# mRpL14 – 60S ribosomal protein L23, Drosophila melanogaster [Q9W4Z2]

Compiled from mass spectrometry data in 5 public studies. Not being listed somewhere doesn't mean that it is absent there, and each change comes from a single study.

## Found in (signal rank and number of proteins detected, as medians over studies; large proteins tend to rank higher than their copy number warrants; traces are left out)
* larva | #1800 of 5100 (2 studies, 1300 to 2300)
* prepupa | #2300 of 6900 (1 study)
* flight muscle | #1400 of 2200 (1 study)
* testis | #3200 of 5700 (1 study)

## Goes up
* whole third instar Drosophila melanogaster larvae; heterozygous dilp1 mutation vs mtDNA mutator alone: 1.5x (n=4)
* whole third instar Drosophila melanogaster larvae; heterozygous tim14 mutation vs mtDNA mutator alone: 1.6x (n=4)

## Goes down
* whole third instar Drosophila melanogaster larvae; POLγ exonuclease-deficient mtDNA mutator vs tamas wild-type control: 1.6x (n=4)

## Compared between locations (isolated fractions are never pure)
* Drosophila melanogaster; jump muscle vs flight muscle: 4.4x lower (n=2)